# ACTR3B, Uncharacterized protein in Gallus gallus

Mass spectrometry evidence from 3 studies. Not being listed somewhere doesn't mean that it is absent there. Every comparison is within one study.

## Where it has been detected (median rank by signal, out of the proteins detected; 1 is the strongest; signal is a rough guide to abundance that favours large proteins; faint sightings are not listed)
brain; rank 310 of 6300 (1 study)
chondrogenic micromass culture; rank 450 of 5900 (1 study)
DT40 cells; rank 4300 of 6100 (1 study)